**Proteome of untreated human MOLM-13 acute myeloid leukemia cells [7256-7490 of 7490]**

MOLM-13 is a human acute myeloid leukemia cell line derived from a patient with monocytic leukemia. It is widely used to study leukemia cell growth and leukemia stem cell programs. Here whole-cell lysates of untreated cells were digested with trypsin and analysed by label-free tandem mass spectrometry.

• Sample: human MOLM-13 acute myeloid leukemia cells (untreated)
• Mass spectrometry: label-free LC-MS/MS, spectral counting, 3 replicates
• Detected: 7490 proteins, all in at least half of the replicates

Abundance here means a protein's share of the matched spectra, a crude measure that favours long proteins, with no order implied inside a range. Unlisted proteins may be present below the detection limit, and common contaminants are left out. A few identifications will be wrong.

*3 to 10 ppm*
• ACAD8
• ACSBG1
• ACSBG2
• ACSF2
• ACTL7A
• ACTL8
• ACTN3
• ADAMTS12
• ADAMTS2
• ADAMTS5
• AFDN
• ALG11
• AMDHD2
• AMER2
• ANKRD6
• AP4M1
• APOE
• ASNSD1
• ASTN2
• ATOSA
• BAIAP2
• BCAM
• BEST4
• BICRA
• BRME1
• BRSK1
• BTBD2
• C1QTNF4
• CAAP1
• CACNA1H
• CAPRIN2
• CCDC148
• CCNA2
• CDC14A
• CDK18
• CDK20
• CEACAM6
• CENPU
• CEP95
• CFAP418
• CHKA
• CITED2
• CLTB
• COL1A1
• COL21A1
• COL25A1
• CRMP1
• CRYL1
• CSMD1
• CSPG4
• CYP2F1
• CYP4F2
• DCBLD2
• DHRS11
• DLGAP3
• DMBT1
• DMRT3
• DNAAF9
• DOCK9
• DPCD
• DSCC1
• DTNB
• DUSP8
• EML6
• ERBB2
• ERI3
• ERICH5
• ESR1
• EVPL
• FAM3A
• FBXL19
• FBXL7
• GDF11
• GDF5
• GGT1
• GNG4
• GPC1
• GPN2
• GRAMD1A
• GSX1
• HAL
• HECW2
• HMOX1
• HOXB2/HOXA2
• HPSE
• IKBKE
• IL12A
• IL17B
• IL4I1
• INO80B
• IQSEC2
• ITIH5
• ITPRIP
• JADE2
• JAKMIP3
• KCNIP4
• KCNJ14
• KIF27
• KIF6
• KISS1R
• KLHL42
• KLHL6
• KRT7
• LHX4
• LHX9
• LIN37
• LRRC20
• LRRK1
• LSR
• MACC1
• MAGEE1
• MAN1C1
• MAOB
• MAP3K19
• MET
• METTL21A
• MLPH
• MROH6
• MS4A6E
• MSC
• MTCH1
• MTERF3
• MTMR10
• MUC6
• MYO1C
• MYOM1
• MYOM2
• NAT14
• NAT8L
• NDNF
• NDUFAF5
• NEFH
• NEIL3
• NEK1
• NETO1
• NHERF4
• NIT1
• NMBR
• NPAP1
• NP_056270.2 CCR4-NOT transcription complex subunit 6
• NP_065690.2 receptor-interacting serine\threonine-protein kinase 4
• NTNG1
• NUBPL
• OIT3
• OTOGL
• P4HA3
• PAX7
• PCDHGA3
• PCSK2
• PDE4B
• PEAR1
• PER2
• PGAP6
• PHC3
• PICK1
• PLEKHD1
• PNPLA7
• PPP2R2D
• PRICKLE2
• PRKG2
• PTBP2
• PTF1A
• PTPRK
• PTPRR
• RAD54L
• RASGRP3
• RGPD4
• RGS12
• RHBDL3
• RNF113A
• RNF220
• RNF7
• ROBO4
• RRAGC
• SAXO4
• SCN8A
• SCNN1B
• SCUBE3
• SEC16B
• SEMA5B
• SEPTIN4
• SEPTIN8
• SERPINA12
• SERPINB7
• SHANK3
• SHROOM2
• SIAE
• SIX3
• SLC12A3
• SLC17A5
• SLC25A46
• SLC35F2
• SPATS2L
• SPMIP7
• STK38L
• SULT1C4
• SURF1
• TAPBPL
• TECTA
• TEKTL1
• TMPPE
• TNMD
• TRAF3IP1
• TRIM3
• TRMT2B
• TRO
• TTBK2
• TTC21B
• UBE2R2
• UBFD1
• UBQLNL
• UBR3
• UNC45B
• USF2
• USP37
• VPS54
• WEE1
• XP_003846373.1 uncharacterized protein LOC100996535
• XP_003846838.1 putative POM121-like protein 1-like
• XP_003960007.1 uncharacterized protein LOC101060018
• XP_003960549.1 chitobiosyldiphosphodolichol beta-mannosyltransferase-like
• XP_003960841.1 CDK5 and ABL1 enzyme substrate 2
• ZBTB14
• ZBTB18
• ZGLP1
• ZHX1-C8orf76/C8orf76
• ZHX3
• ZNF10
• ZNF16
• ZNF367
• ZNF429
• ZNF841
• ZSCAN10
• ZSCAN26
• ZXDA/ZXDB